Title: Rattus norvegicus Mga (MAX gene-associated protein)

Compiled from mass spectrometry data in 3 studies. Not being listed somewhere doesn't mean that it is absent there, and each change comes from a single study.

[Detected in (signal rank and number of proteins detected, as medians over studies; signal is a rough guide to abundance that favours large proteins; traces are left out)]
- heart primordium | rank 2300 of 7200 (1 study)
- primitive heart tube | rank 3400 of 7100 (1 study)
- INS-1E cells | rank 5400 of 10000 (1 study)

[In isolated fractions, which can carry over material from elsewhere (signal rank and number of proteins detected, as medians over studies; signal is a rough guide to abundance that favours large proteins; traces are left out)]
- INS-1E cells, nucleus | rank 2000 of 9300 (1 study)

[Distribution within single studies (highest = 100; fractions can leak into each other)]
- fractions of INS-1E cells: nucleus 100, membranes 27, whole 16, cytoplasm 9

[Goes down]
- thapsigargin 200 nM (24 h) vs untreated [rat INS-1E insulinoma cells]: 1.4x (n=2)

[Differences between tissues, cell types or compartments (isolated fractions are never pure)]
- cytoplasm vs total lysate [Rattus norvegicus INS-1E cells]: 2.2x lower (n=3)
- nucleus vs total lysate [Rattus norvegicus INS-1E cells]: 5.9x higher (n=3)